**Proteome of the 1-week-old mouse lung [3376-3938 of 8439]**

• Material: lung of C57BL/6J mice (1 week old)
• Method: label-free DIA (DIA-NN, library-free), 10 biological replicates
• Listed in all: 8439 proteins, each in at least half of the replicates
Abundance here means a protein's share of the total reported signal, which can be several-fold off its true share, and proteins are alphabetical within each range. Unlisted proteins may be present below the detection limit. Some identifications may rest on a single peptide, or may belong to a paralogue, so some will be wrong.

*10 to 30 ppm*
• Aacs (Acetoacetyl-CoA synthetase)
• Abcb1a (ATP-dependent translocase ABCB1)
• Abhd11 (sn-1-specific diacylglycerol lipase ABHD11)
• Abraxas2 (BRISC complex subunit Abraxas 2)
• Acox3 (Peroxisomal acyl-coenzyme A oxidase 3)
• Actr1b (Beta-centractin)
• Acvrl1 (Activin receptor type-1-like)
• Acy1 (Aminoacylase-1)
• Adam17 (Disintegrin and metalloproteinase domain-containing protein 17)
• Adissp (Adipose-secreted signaling protein)
• Aebp1 (Adipocyte enhancer-binding protein 1)
• Afap1 (Actin filament-associated protein 1)
• Afap1l2 (Actin filament-associated protein 1-like 2)
• Agl (Glycogen debranching enzyme)
• Ago1 (Protein argonaute-1)
• Ahcyl2 (Putative adenosylhomocysteinase 3)
• Akap13 (A-kinase anchor protein 13)
• Akr1b8 (Aldose reductase-related protein 2)
• Akr1c13 (Aldo-keto reductase family 1 member C13)
• Akt1s1 (Proline-rich AKT1 substrate 1)
• Aldh3b1 (Aldehyde dehydrogenase family 3 member B1)
• Amfr (E3 ubiquitin-protein ligase AMFR)
• Ampd2 (AMP deaminase 2)
• Amph (Amphiphysin)
• Amt (Aminomethyltransferase, mitochondrial)
• Anxa8 (Annexin A8)
• Ap1m2 (AP-1 complex subunit mu-2)
• Appl2 (DCC-interacting protein 13-beta)
• Arhgap21 (Rho GTPase-activating protein 21)
• Arhgap29 (Rho GTPase-activating protein 29)
• Arhgef17 (Rho guanine nucleotide exchange factor 17)
• Arhgef26 (Rho guanine nucleotide exchange factor (GEF) 26)
• Arl15 (ADP-ribosylation factor-like protein 15)
• Arl2bp (ADP-ribosylation factor-like protein 2-binding protein)
• Armc8 (Armadillo repeat-containing protein 8)
• Arsa (Arylsulfatase A)
• Arsb (Arylsulfatase B)
• Arxes1/Arxes2 (Adipocyte-related X-chromosome expressed sequence 1)
• Aspscr1 (Tether containing UBX domain for GLUT4)
• Atad2b (ATPase family, AAA domain-containing 2B)
• Ate1 (Arginyl-tRNA--protein transferase 1)
• Atp2b2 (Plasma membrane calcium-transporting ATPase 2)
• Atp6v0c (V-type proton ATPase 16 kDa proteolipid subunit c)
• Atp9a (Probable phospholipid-transporting ATPase IIA)
• Atxn2 (Ataxin-2)
• B4galt1 (Beta-1,4-galactosyltransferase 1)
• Baiap2l1 (BAR/IMD domain-containing adapter protein 2-like 1)
• Bcar1 (Breast cancer anti-estrogen resistance protein 1)
• Bcas3 (BCAS3 microtubule associated cell migration factor)
• Bckdha (2-oxoisovalerate dehydrogenase subunit alpha, mitochondrial)
• Bcl2 (Apoptosis regulator Bcl-2)
• Birc6 (Dual E2 ubiquitin-conjugating enzyme/E3 ubiquitin-protein ligase BIRC6)
• Brcc3 (Lys-63-specific deubiquitinase BRCC36)
• Brd3 (Bromodomain-containing protein 3)
• Bri3bp (BRI3-binding protein)
• Btd (Biotinidase)
• C4b (Complement C4-B)
• C5 (Complement C5)
• Ca8 (Carbonic anhydrase-related protein)
• Cacna2d1 (Voltage-dependent calcium channel subunit alpha-2/delta-1)
• Camp (Cathelicidin antimicrobial peptide)
• Cap2 (Adenylyl cyclase-associated protein 2)
• Capn8 (Calpain-8)
• Cbl (E3 ubiquitin-protein ligase CBL)
• Ccdc22 (Coiled-coil domain-containing protein 22)
• Ccdc43 (Coiled-coil domain-containing protein 43)
• Ccdc50 (Coiled-coil domain-containing protein 50)
• Cd2bp2 (CD2 antigen cytoplasmic tail-binding protein 2)
• Cd74 (H-2 class II histocompatibility antigen gamma chain)
• Cdc26 (Anaphase-promoting complex subunit CDC26)
• Cdc40 (Pre-mRNA-processing factor 17)
• Cdc42bpa (Serine/threonine-protein kinase MRCK alpha)
• Cdc42ep5 (Cdc42 effector protein 5)
• Cdk9 (Cyclin-dependent kinase 9)
• Cdkn2c (Cyclin-dependent kinase 4 inhibitor C)
• Cela3b (Chymotrypsin-like elastase family member 3B)
• Cfi (Complement factor I)
• Chchd6 (MICOS complex subunit Mic25)
• Ciao1 (Probable cytosolic iron-sulfur protein assembly protein CIAO1)
• Ciao2b (Cytosolic iron-sulfur assembly component 2B)
• Ciapin1 (Anamorsin)
• Clasp2 (CLIP-associating protein 2)
• Clcc1 (Chloride channel CLIC-like protein 1)
• Clic6 (Chloride intracellular channel protein 6)
• Clns1a (Methylosome subunit pICln)
• Cnnm3 (Metal transporter CNNM3)
• Cnot2 (CCR4-NOT transcription complex subunit 2)
• Cnot9 (CCR4-NOT transcription complex subunit 9)
• Cog5 (Conserved oligomeric Golgi complex subunit 5)
• Col5a1 (Collagen alpha-1(V) chain)
• Commd3 (COMM domain-containing protein 3)
• Commd6 (COMM domain-containing protein 6)
• Coq9 (Ubiquinone biosynthesis protein COQ9, mitochondrial)
• Cox17 (Cytochrome c oxidase copper chaperone)
• Cox4i2 (Cytochrome c oxidase subunit 4 isoform 2, mitochondrial)
• Cox7a2l (Cytochrome c oxidase subunit 7A2-like, mitochondrial)
• Cpd (Carboxypeptidase D)
• Cpsf2 (Cleavage and polyadenylation specificity factor subunit 2)
• Cracdl (Capping protein-inhibiting regulator of actin-like)
• Crebbp (Histone lysine acetyltransferase CREBBP)
• Creld1 (Protein disulfide isomerase Creld1)
• Crnkl1 (Crooked neck-like protein 1)
• Csnk1g3 (Casein kinase I isoform gamma-3)
• Csta2 (2010005H15Rik protein)
• Cstf2t (Cleavage stimulation factor subunit 2 tau variant)
• Ctcf (Transcriptional repressor CTCF)
• Ctdsp1 (Carboxy-terminal domain RNA polymerase II polypeptide A small phosphatase 1)
• Ctsl (Procathepsin L)
• Cutc (Copper homeostasis protein cutC homolog)
• Cwc22 (Pre-mRNA-splicing factor CWC22 homolog)
• Cyp51a1 (Lanosterol 14-alpha demethylase)
• Cyria (CYFIP-related Rac1 interactor A)
• Cyth3 (Cytohesin-3)
• Daam1 (Disheveled-associated activator of morphogenesis 1)
• Dapk3 (Death-associated protein kinase 3)
• Dcaf7 (DDB1- and CUL4-associated factor 7)
• Ddias (DNA damage-induced apoptosis suppressor protein)
• Ddx18 (ATP-dependent RNA helicase DDX18)
• Dennd2b (DENN domain-containing protein 2B)
• Dennd3 (DENN domain-containing protein 3)
• Dennd4c (DENN domain-containing protein 4C)
• Dera (Deoxyribose-phosphate aldolase)
• Dhdh (Trans-1,2-dihydrobenzene-1,2-diol dehydrogenase)
• Dhodh (Dihydroorotate dehydrogenase (quinone), mitochondrial)
• Dhrs7b (Dehydrogenase/reductase SDR family member 7B)
• Dhx30 (ATP-dependent RNA helicase DHX30)
• Diaph2 (Protein diaphanous homolog 2)
• Dip2b (Disco-interacting protein 2 homolog B)
• Dis3l2 (DIS3-like exonuclease 2)
• Dlg2 (Disks large homolog 2)
• Dmtn (Dematin)
• Dnajb6 (DnaJ homolog subfamily B member 6)
• Dnajc1 (DnaJ homolog subfamily C member 1)
• Dnajc2 (DnaJ homolog subfamily C member 2)
• Dock4 (Dedicator of cytokinesis protein 4)
• Dpm3 (Dolichol-phosphate mannosyltransferase subunit 3)
• Dpp9 (Dipeptidyl peptidase 9)
• Dvl2 (Segment polarity protein dishevelled homolog DVL-2)
• Dysf (Dysferlin)
• Ece1 (Endothelin-converting enzyme 1)
• Eif2b2 (Translation initiation factor eIF2B subunit beta)
• Eif2b3 (Eukaryotic translation initiation factor 2B, subunit 3)
• Eif2b4 (Translation initiation factor eIF2B subunit delta)
• Elmo2 (Engulfment and cell motility protein 2)
• Emc3 (ER membrane protein complex subunit 3)
• Epb41l3 (Band 4.1-like protein 3)
• Epcam (Epithelial cell adhesion molecule)
• Erlin1 (Erlin-1)
• Exoc3 (Exocyst complex component 3)
• Exoc5 (Exocyst complex component 5)
• Exosc9 (Exosome complex component RRP45)
• F830016B08Rik (Interferon-gamma-inducible GTPase Ifgga4 protein)
• Fadd (FAS-associated death domain protein)
• Fam107b (Protein FAM107B)
• Fam114a2 (Protein FAM114A2)
• Fam177a1 (Protein FAM177A1)
• Fam234a (Protein FAM234A)
• Fam98a (Protein FAM98A)
• Fam98c (Family with sequence similarity 98, member C)
• Far1 (Fatty acyl-CoA reductase 1)
• Fcgrt (IgG receptor FcRn large subunit p51)
• Fech (Ferrochelatase, mitochondrial)
• Fgf1 (Fibroblast growth factor 1)
• Fhip2a (FHF complex subunit HOOK interacting protein 2A)
• Flt3 (Receptor-type tyrosine-protein kinase FLT3)
• Fmod (Fibromodulin)
• Fnbp1 (Formin-binding protein 1)
• Fntb (Protein farnesyltransferase subunit beta)
• Foxk1 (Forkhead box protein K1)
• Frzb (Secreted frizzled-related protein 3)
• Fuca1 (Tissue alpha-L-fucosidase)
• Fv4 (Retrovirus-related Env polyprotein from Fv-4 locus)
• Fxn (Frataxin, mitochondrial)
• Gab1 (GRB2-associated-binding protein 1)
• Galc (Galactocerebrosidase)
• Gale (UDP-glucose 4-epimerase)
• Galnt1 (Polypeptide N-acetylgalactosaminyltransferase 1)
• Galnt11 (Polypeptide N-acetylgalactosaminyltransferase 11)
• Gba1 (Lysosomal acid glucosylceramidase)
• Gbe1 (1,4-alpha-glucan-branching enzyme)
• Gemin5 (Gem-associated protein 5)
• Gipc1 (PDZ domain-containing protein GIPC1)
• Gm12394 (Predicted gene 12394)
• Gmds (GDP-mannose 4,6 dehydratase)
• Gmfg (Glia maturation factor gamma)
• Gnpnat1 (Glucosamine 6-phosphate N-acetyltransferase)
• Golga3 (Golgin subfamily A member 3)
• Golga5 (Golgin subfamily A member 5)
• Golgb1 (Golgi autoantigen, golgin subfamily b, macrogolgin 1)
• Golph3 (Golgi phosphoprotein 3)
• Gopc (Golgi-associated PDZ and coiled-coil motif-containing protein)
• Gpaa1 (GPI-anchor transamidase component GPAA1)
• Gpc3 (Glypican-3)
• Gpm6b (Neuronal membrane glycoprotein M6-b)
• Gpt (Alanine aminotransferase 1)
• Grcc10 (Protein C10)
• Grwd1 (Glutamate-rich WD repeat-containing protein 1)
• Gtf2a2 (Transcription initiation factor IIA subunit 2)
• Gtf2f2 (General transcription factor IIF subunit 2)
• Gtpbp4 (GTP-binding protein 4)
• Gvin1 (Interferon-induced very large GTPase 1)
• H2-Q7 (H-2 class I histocompatibility antigen, Q7 alpha chain)
• Hacd2 (Very-long-chain (3R)-3-hydroxyacyl-CoA dehydratase 2)
• Hbs1l (HBS1-like protein)
• Hdac7 (Histone deacetylase 7)
• Hdgfl3 (Hepatoma-derived growth factor-related protein 3)
• Hdhd3 (Haloacid dehalogenase-like hydrolase domain-containing protein 3)
• Herc2 (E3 ubiquitin-protein ligase HERC2)
• Hexim1 (Protein HEXIM1)
• Hibch (3-hydroxyisobutyryl-CoA hydrolase, mitochondrial)
• Hmox1 (Heme oxygenase 1)
• Hoxa5 (Homeobox protein Hox-A5)
• Hsd3b3 (3 beta-hydroxysteroid dehydrogenase/Delta 5-->4-isomerase type 3)
• Hsdl2 (Hydroxysteroid dehydrogenase-like protein 2)
• Hspa13 (Heat shock 70 kDa protein 13)
• Htra2 (Serine protease HTRA2, mitochondrial)
• Hykk (Hydroxylysine kinase)
• Ica1 (Islet cell autoantigen 1)
• Ift172 (Intraflagellar transport protein 172 homolog)
• Ift56 (Intraflagellar transport protein 56)
• Igf1r (Insulin-like growth factor 1 receptor)
• Igf2bp1 (Insulin-like growth factor 2 mRNA-binding protein 1)
• Ighv1-42 (Immunoglobulin heavy variable V1-42)
• Ighv7-3 (Immunoglobulin heavy variable 7-3)
• Igkv10-96 (Immunoglobulin kappa variable 10-96)
• Ilvbl (2-hydroxyacyl-CoA lyase 2)
• Inpp5b (Type II inositol 1,4,5-trisphosphate 5-phosphatase)
• Insl5 (Insulin-like peptide INSL5)
• Insr (Insulin receptor)
• Ints1 (Integrator complex subunit 1)
• Ints11 (Integrator complex subunit 11)
• Ints4 (Integrator complex subunit 4)
• Ints7 (Integrator complex subunit 7)
• Irgq (Immunity-related GTPase family Q protein)
• Isy1 (Pre-mRNA-splicing factor ISY1 homolog)
• Itch (E3 ubiquitin-protein ligase Itchy)
• Itga2b (Integrin alpha-IIb)
• Itgb3 (Integrin beta-3)
• Itih1 (Inter-alpha-trypsin inhibitor heavy chain H1)
• Itih3 (Inter-alpha-trypsin inhibitor heavy chain H3)
• Itm2b (Integral membrane protein 2B)
• Itsn2 (Intersectin-2)
• Jagn1 (Protein jagunal homolog 1)
• Jph4 (Junctophilin-4)
• Kcnd1 (A-type voltage-gated potassium channel KCND1)
• Kctd12b (Potassium channel tetramerisation domain-containing 12b)
• Kdelr1 (ER lumen protein-retaining receptor 1)
• Keap1 (Kelch-like ECH-associated protein 1)
• Klc2 (Kinesin light chain 2)
• Kpna2 (Importin subunit alpha-1)
• Krt2 (Keratin, type II cytoskeletal 2 epidermal)
• Krt76 (Keratin, type II cytoskeletal 2 oral)
• Lamtor4 (Ragulator complex protein LAMTOR4)
• Larp4b (La-related protein 4B)
• Las1l (Ribosomal biogenesis protein LAS1L)
• Ldah (Lipid droplet-associated hydrolase)
• Lemd2 (LEM domain-containing protein 2)
• Lemd3 (Inner nuclear membrane protein Man1)
• Lgalsl (Galectin-related protein)
• Lig1 (DNA ligase 1)
• Lipe (Hormone-sensitive lipase)
• Lonp2 (Lon protease homolog 2, peroxisomal)
• Lpar1 (Lysophosphatidic acid receptor 1)
• Lrch1 (Leucine-rich repeat and calponin homology domain-containing protein 1)
• Lrrc40 (Leucine-rich repeat-containing protein 40)
• Lrrc7 (Leucine-rich repeat-containing protein 7)
• Lrrc8a (Volume-regulated anion channel subunit LRRC8A)
• Ly6g6f (Ly6g6f protein)
• Lyplal1 (Lysophospholipase-like protein 1)
• Lztfl1 (Leucine zipper transcription factor-like protein 1)
• Macrod1 (ADP-ribose glycohydrolase MACROD1)
• Mad1l1 (Mitotic spindle assembly checkpoint protein MAD1)
• Mad2l1 (Mitotic spindle assembly checkpoint protein MAD2A)
• Maged1 (Melanoma-associated antigen D1)
• Mamdc4 (Apical endosomal glycoprotein)
• Mansc1 (MANSC domain-containing protein 1)
• Map2 (Microtubule-associated protein 2)
• Mark3 (MAP/microtubule affinity-regulating kinase 3)
• Marveld1 (MARVEL domain-containing protein 1)
• Mcfd2 (Multiple coagulation factor deficiency protein 2 homolog)
• Mcmbp (Mini-chromosome maintenance complex-binding protein)
• Meis1 (Homeobox protein Meis1)
• Mettl26 (Methyltransferase-like 26)
• Mfap1a/Mfap1b (Microfibrillar-associated protein 1A)
• Mfn1 (Mitofusin-1)
• Mia2 (Melanoma inhibitory activity protein 2)
• Minpp1 (Multiple inositol polyphosphate phosphatase 1)
• Mmrn2 (Multimerin-2)
• Mob2 (MOB kinase activator 2)
• Morf4l2 (Mortality factor 4-like protein 2)
• Mrpl50 (Large ribosomal subunit protein mL50)
• Mrpl9 (Large ribosomal subunit protein bL9m)
• Msh2 (DNA mismatch repair protein Msh2)
• Mtor (Serine/threonine-protein kinase mTOR)
• Mtr (Methionine synthase)
• Mtx2 (Metaxin-2)
• Myct1 (Myc target protein 1)
• Myo5b (Unconventional myosin-Vb)
• Myo9b (Unconventional myosin-IXb)
• Myom1 (Myomesin-1)
• Naa25 (N-alpha-acetyltransferase 25, NatB auxiliary subunit)
• Nab1 (NGFI-A-binding protein 1)
• Naglu (Alpha-N-acetylglucosaminidase)
• Nars2 (Asparaginyl-tRNA synthetase)
• Nat2 (Arylamine N-acetyltransferase 2)
• Ncapd2 (Condensin complex subunit 1)
• Ncf2 (Neutrophil cytosol factor 2)
• Nedd4l (E3 ubiquitin-protein ligase NEDD4-like)
• Nelfb (Negative elongation factor B)
• Nelfcd (Negative elongation factor D)
• Nfia (Nuclear factor 1 A-type)
• Nfyb (Nuclear transcription factor Y subunit beta)
• Nifk (MKI67 FHA domain-interacting nucleolar phosphoprotein)
• Nln (Neurolysin, mitochondrial)
• Nmi (N-myc-interactor)
• Nop16 (Nucleolar protein 16)
• Nop2 (28S rRNA (cytosine-C(5))-methyltransferase)
• Npl (N-acetylneuraminate lyase)
• Npm3 (Nucleoplasmin-3)
• Nrbp1 (Nuclear receptor-binding protein)
• Nt5c3a (Cytosolic 5'-nucleotidase 3A)
• Nt5e (5'-nucleotidase)
• Nudcd3 (NudC domain-containing protein 3)
• Nudt9 (ADP-ribose pyrophosphatase, mitochondrial)
• Nup88 (Nuclear pore complex protein Nup88)
• Nxn (Nucleoredoxin)
• Olfml3 (Olfactomedin-like protein 3)
• Otulin (Ubiquitin thioesterase otulin)
• Oxa1l (Mitochondrial inner membrane protein OXA1L)
• Paf1 (RNA polymerase II-associated factor 1 homolog)
• Pak1ip1 (p21-activated protein kinase-interacting protein 1)
• Pak4 (Serine/threonine-protein kinase PAK 4)
• Palmd (Palmdelphin)
• Paox (Peroxisomal N(1)-acetyl-spermine/spermidine oxidase)
• Papss2 (Bifunctional 3'-phosphoadenosine 5'-phosphosulfate synthase 2)
• Pard3 (Partitioning defective 3 homolog)
• Parp3 (Protein mono-ADP-ribosyltransferase PARP3)
• Parp9 (Protein mono-ADP-ribosyltransferase PARP9)
• Patj (InaD-like protein)
• Pawr (PRKC apoptosis WT1 regulator protein)
• Pbx1 (Pre-B-cell leukemia transcription factor 1)
• Pbxip1 (Pre-B-cell leukemia transcription factor-interacting protein 1)
• Pcid2 (PCI domain-containing protein 2)
• Pcm1 (Pericentriolar material 1 protein)
• Pcyt2 (Ethanolamine-phosphate cytidylyltransferase)
• Pdcl (Phosducin-like protein)
• Pdgfrb (Platelet-derived growth factor receptor beta)
• Pfdn4 (Prefoldin subunit 4)
• Pgam5 (Serine/threonine-protein phosphatase PGAM5, mitochondrial)
• Pgghg (Protein-glucosylgalactosylhydroxylysine glucosidase)
• Pglyrp1 (Peptidoglycan recognition protein 1)
• Phldb1 (Pleckstrin homology-like domain family B member 1)
• Phox2b (Paired mesoderm homeobox protein 2B)
• Pigu (GPI-anchor transamidase component PIGU)
• Pik3r4 (Phosphoinositide 3-kinase regulatory subunit 4)
• Pip4p2 (Type 2 phosphatidylinositol 4,5-bisphosphate 4-phosphatase)
• Pld4 (5'-3' exonuclease PLD4)
• Plek (Pleckstrin)
• Plekha5 (Pleckstrin homology domain-containing, family A member 5)
• Plgrkt (Plasminogen receptor (KT))
• Pls1 (Plastin-1)
• Plxna1 (Plexin-A1)
• Pmvk (Phosphomevalonate kinase)
• Pofut1 (GDP-fucose protein O-fucosyltransferase 1)
• Poglut1 (Protein O-glucosyltransferase 1)
• Poldip2 (Polymerase delta-interacting protein 2)
• Polr1g (DNA-directed RNA polymerase I subunit RPA34)
• Polr2g (DNA-directed RNA polymerase II subunit RPB7)
• Polr2h (DNA-directed RNA polymerases I, II, and III subunit RPABC3)
• Polr2i (DNA-directed RNA polymerase II subunit RPB9)
• Polr2j (DNA-directed RNA polymerase II subunit RPB11)
• Ppat (Amidophosphoribosyltransferase)
• Ppfia1 (Ppfia1 protein)
• Ppie (Peptidyl-prolyl cis-trans isomerase E)
• Ppif (Peptidyl-prolyl cis-trans isomerase F, mitochondrial)
• Ppp1r13b (Apoptosis-stimulating of p53 protein 1)
• Ppp1r21 (Protein phosphatase 1 regulatory subunit 21)
• Ppp2r1b (Serine/threonine-protein phosphatase 2A 65 kDa regulatory subunit A beta isoform)
• Ppp3cb (Serine/threonine-protein phosphatase 2B catalytic subunit beta isoform)
• Ppp4r2 (Serine/threonine-protein phosphatase 4 regulatory subunit 2)
• Ppp4r3a (Serine/threonine-protein phosphatase 4 regulatory subunit 3A)
• Prdm11 (PR domain-containing protein 11)
• Prkar1b (cAMP-dependent protein kinase type I-beta regulatory subunit)
• Prkcb (Protein kinase C beta type)
• Prph (Peripherin)
• Prrc2a (Protein PRRC2A)
• Prune1 (Exopolyphosphatase PRUNE1)
• Prxl2b (Prostamide/prostaglandin F synthase)
• Psen1 (Presenilin-1)
• Psmb9 (Proteasome subunit beta type-9)
• Psme4 (Proteasome activator complex subunit 4)
• Ptdss1 (Phosphatidylserine synthase 1)
• Ptges2 (Prostaglandin E synthase 2)
• Ptprd (Receptor-type tyrosine-protein phosphatase delta)
• Pwp1 (Periodic tryptophan protein 1 homolog)
• Q8WUR0 (Protein C19orf12 homolog)
• Qsox1 (Sulfhydryl oxidase 1)
• Rab23 (Ras-related protein Rab-23)
• Rab3gap2 (Rab3 GTPase-activating protein non-catalytic subunit)
• Rabgef1 (Rab5 GDP/GTP exchange factor)
• Raf1 (RAF proto-oncogene serine/threonine-protein kinase)
• Ralgapb (Ral GTPase-activating protein subunit beta)
• Rasa1 (RAS p21 protein activator 1)
• Rasa3 (Ras GTPase-activating protein 3)
• Rbm15 (RNA-binding protein 15)
• Rbm26 (RNA-binding protein 26)
• Rbm42 (RNA-binding protein 42)
• Reck (Reversion-inducing cysteine-rich protein with Kazal motifs)
• Rel (Proto-oncogene c-Rel)
• Rem1 (GTP-binding protein REM 1)
• Renbp (N-acylglucosamine 2-epimerase)
• Reps1 (RalBP1-associated Eps domain-containing protein 1)
• Rev1 (DNA repair protein REV1)
• Rfc2 (Replication factor C subunit 2)
• Rfc4 (Replication factor C subunit 4)
• Rfc5 (Replication factor C subunit 5)
• Ripk1 (Receptor-interacting serine/threonine-protein kinase 1)
• Ripor1 (Rho family-interacting cell polarization regulator 1)
• Rmdn1 (Regulator of microtubule dynamics protein 1)
• Rnase4 (Ribonuclease 4)
• Rnf114 (E3 ubiquitin-protein ligase RNF114)
• Rnf126 (E3 ubiquitin-protein ligase RNF126)
• Rnf2 (E3 ubiquitin-protein ligase RING2)
• Rnf40 (E3 ubiquitin-protein ligase BRE1B)
• Rnmt (mRNA cap guanine-N(7) methyltransferase)
• Rtf1 (RNA polymerase-associated protein RTF1 homolog)
• Ryr1 (Ryanodine receptor 1)
• Ryr2 (Ryanodine receptor 2)
• Scamp1 (Secretory carrier-associated membrane protein 1)
• Scamp4 (Secretory carrier-associated membrane protein 4)
• Scyl1 (N-terminal kinase-like protein)
• Scyl2 (SCY1-like protein 2)
• Sdf2l1 (Stromal cell-derived factor 2-like protein 1)
• Sec24a (Protein transport protein Sec24A)
• Sec61g (Protein transport protein Sec61 subunit gamma)
• Selenof (Selenoprotein F)
• Serpina1e (Alpha-1-antitrypsin 1-5)
• Serpinb8 (Serpin B8)
• Sestd1 (SEC14 domain and spectrin repeat-containing protein 1)
• Sgsh (Heparan N-sulfatase)
• Sh3bgrl2 (SH3 domain-binding glutamic acid-rich-like protein 2)
• Sh3kbp1 (SH3 domain-containing kinase-binding protein 1)
• Sigmar1 (Sigma non-opioid intracellular receptor 1)
• Sik3 (Serine/threonine-protein kinase SIK3)
• Sirpa (Tyrosine-protein phosphatase non-receptor type substrate 1)
• Skic2 (Superkiller complex protein 2)
• Slc16a1 (Monocarboxylate transporter 1)
• Slc1a4 (Neutral amino acid transporter A)
• Slc1a5 (Neutral amino acid transporter B(0))
• Slc25a22 (Mitochondrial glutamate carrier 1)
• Slc25a51 (Mitochondrial nicotinamide adenine dinucleotide transporter SLC25A51)
• Slc27a4 (Long-chain fatty acid transport protein 4)
• Slc2a1 (Solute carrier family 2, facilitated glucose transporter member 1)
• Slc35b2 (Adenosine 3'-phospho 5'-phosphosulfate transporter 1)
• Slc6a11 (Sodium- and chloride-dependent GABA transporter 3)
• Slc7a5 (Large neutral amino acids transporter small subunit 1)
• Sltm (SAFB-like transcription modulator)
• Smad4 (Mothers against decapentaplegic homolog 4)
• Smg8 (Nonsense-mediated mRNA decay factor SMG8)
• Smim20 (Small integral membrane protein 20)
• Smyd5 (Protein-lysine N-trimethyltransferase SMYD5)
• Sorcs2 (VPS10 domain-containing receptor SorCS2)
• Sparcl1 (SPARC-like protein 1)
• Spryd4 (SPRY domain-containing protein 4)
• Srp19 (Signal recognition particle 19 kDa protein)
• Stam (Signal transducing adapter molecule 1)
• Stim1 (Stromal interaction molecule 1)
• Stk38 (Serine/threonine-protein kinase 38)
• Stn1 (CST complex subunit STN1)
• Stx5 (Syntaxin-5)
• Sumf2 (Inactive C-alpha-formylglycine-generating enzyme 2)
• Sun1 (SUN domain-containing protein 1)
• Sympk (Symplekin)
• Syne1 (Nesprin-1)
• Synm (Synemin)
• Syvn1 (E3 ubiquitin-protein ligase synoviolin)
• Tacstd2 (Tumor-associated calcium signal transducer 2)
• Tanc1 (Protein TANC1)
• Tapt1 (Transmembrane anterior posterior transformation protein 1)
• Tbc1d1 (TBC1 domain family member 1)
• Tbc1d10b (TBC1 domain family member 10B)
• Tbc1d17 (TBC1 domain family member 17)
• Tbcel (Tubulin-specific chaperone cofactor E-like protein)
• Tdrd3 (Tudor domain-containing protein 3)
• Ten1 (CST complex subunit TEN1)
• Tex264 (Testis-expressed protein 264 homolog)
• Tfip11 (Tuftelin-interacting protein 11)
• Thoc5 (THO complex subunit 5 homolog)
• Thtpa (Thiamine-triphosphatase)
• Tiam1 (Rho guanine nucleotide exchange factor TIAM1)
• Timp3 (Metalloproteinase inhibitor 3)
• Tm9sf1 (Transmembrane 9 superfamily member 1)
• Tmbim6 (Bax inhibitor 1)
• Tmed1 (Transmembrane emp24 domain-containing protein 1)
• Tmed3 (Transmembrane emp24 domain-containing protein 3)
• Tmem106b (Transmembrane protein 106B)
• Tmem245 (Transmembrane protein 245)
• Tmem263 (Transmembrane protein 263)
• Tnfaip8 (Tumor necrosis factor alpha-induced protein 8)
• Tns2 (Tensin-2)
• Tomm6 (Mitochondrial import receptor subunit TOM6 homolog)
• Tomm7 (Mitochondrial import receptor subunit TOM7 homolog)
• Tor1aip2 (Torsin-1A-interacting protein 2)
• Tor1b (Torsin-1B)
• Tp53bp1 (TP53-binding protein 1)
• Tp53bp2 (Apoptosis-stimulating of p53 protein 2)
• Tpmt (Thiopurine S-methyltransferase)
• Tradd (Tumor necrosis factor receptor type 1-associated DEATH domain protein)
• Trappc1 (Trafficking protein particle complex subunit 1)
• Trappc11 (Trafficking protein particle complex subunit 11)
• Trappc2l (Trafficking protein particle complex subunit 2-like protein)
• Trim3 (Tripartite motif-containing protein 3)
• Trim47 (E3 ubiquitin-protein ligase TRIM47)
• Triobp (TRIO and F-actin-binding protein)
• Trip11 (Thyroid hormone receptor interactor 11)
• Trmt5 (tRNA (guanine(37)-N(1))-methyltransferase)
• Tspan13 (Tetraspanin-13)
• Tspan6 (Tetraspanin-6)
• Ttc1 (Tetratricopeptide repeat protein 1)
• Ttc23l (Tetratricopeptide repeat protein 23-like)
• Tubb1 (Tubulin beta-1 chain)
• Txndc9 (Thioredoxin domain-containing protein 9)
• Uba5 (Ubiquitin-like modifier-activating enzyme 5)
• Ube2o ((E3-independent) E2 ubiquitin-conjugating enzyme UBE2O)
• Ube2q1 (Ubiquitin-conjugating enzyme E2 Q1)
• Ube3c (Ubiquitin-protein ligase E3C)
• Ubqln4 (Ubiquilin-4)
• Uros (Uroporphyrinogen-III synthase)
• Usp8 (Ubiquitin carboxyl-terminal hydrolase 8)
• Vamp7 (Vesicle-associated membrane protein 7)
• Vezf1 (Vascular endothelial zinc finger 1)
• Vipr2 (Vasoactive intestinal polypeptide receptor 2)
• Vnn1 (Pantetheinase)
• Vps18 (Vacuolar protein sorting-associated protein 18 homolog)
• Vti1a (Vesicle transport through interaction with t-SNAREs homolog 1A)
• Vwa8 (von Willebrand factor A domain-containing protein 8)
• Washc1 (WASH complex subunit 1)
• Washc4 (WASH complex subunit 4)
• Washc5 (WASH complex subunit 5)
• Wdhd1 (WD repeat and HMG-box DNA-binding protein 1)
• Wdr26 (WD repeat-containing protein 26)
• Wdr33 (pre-mRNA 3' end processing protein WDR33)
• Wdr43 (WD repeat-containing protein 43)
• Wdr91 (WD repeat-containing protein 91)
• Wtap (Pre-mRNA-splicing regulator WTAP)
• Xpo4 (Exportin-4)
• Xpot (Exportin-T)
• Xrn1 (5'-3' exoribonuclease 1)
• Ylpm1 (YLP motif-containing protein 1)
• Ythdf1 (YTH domain-containing family protein 1)
• Zbtb8os (Protein archease)
• Zc3h11a (Zinc finger CCCH domain-containing protein 11A)
• Zc3h13 (Zinc finger CCCH domain-containing protein 13)
• Zc3h15 (Zinc finger CCCH domain-containing protein 15)
• Zc3h4 (Zinc finger CCCH domain-containing protein 4)
• Zc3h7b (Zinc finger CCCH type-containing 7B)
• Zdhhc5 (Palmitoyltransferase ZDHHC5)
• Zeb2 (Zinc finger E-box-binding homeobox 2)
• Zfand6 (AN1-type zinc finger protein 6)
• Zfp777 (Zinc finger protein 777)
• Znf22 (Zinc finger protein 22)
• Znf512 (Zinc finger protein 512)
• Zpr1 (Zinc finger protein ZPR1)